Bos taurus Glycerol-3-phosphate phosphatase (PGP)

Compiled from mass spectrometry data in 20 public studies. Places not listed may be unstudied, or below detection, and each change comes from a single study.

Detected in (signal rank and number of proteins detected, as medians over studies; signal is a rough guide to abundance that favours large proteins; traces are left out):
skeletal muscle  no. 230 of 940 (1 study)
liver  no. 270 of 720 (1 study)
sperm  no. 430 of 1700 (3 studies, 410 to 460)
submandibular gland  no. 640 of 3100 (1 study)
vitreous humor  no. 480 of 1200 (1 study)
cumulus cells  no. 690 of 2100 (1 study)
longissimus thoracis muscle  no. 420 of 600 (1 study)
kidney  no. 1500 of 5200 (1 study)
cerebral cortex  no. 770 of 1200 (1 study)
corpus luteum  no. 940 of 1700 (1 study)
granulosa cells  no. 1600 of 4100 (1 study)
anterior pituitary  no. 1700 of 3800 (1 study)
arcuate nucleus  no. 1900 of 4300 (1 study)
blastocyst  no. 1500 of 2300 (1 study)
rumen epithelium  no. 1700 of 3000 (1 study)
MDBK cells (Bos taurus with Caprine alphaherpesvirus 1)  no. 1900 of 3100 (1 study)
MDBK cells  no. 1900 of 3100 (1 study)
testis  no. 2600 of 4400 (1 study)

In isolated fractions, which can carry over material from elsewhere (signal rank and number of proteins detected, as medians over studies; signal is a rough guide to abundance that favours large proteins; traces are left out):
seminal plasma, extracellular vesicles  no. 420 of 1800 (1 study)

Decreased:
heat inactivation after EV depletion vs heat inactivation before EV depletion — small extracellular vesicles isolated by ultracentrifugation from foetal bovine serum — 1.9x (n=3)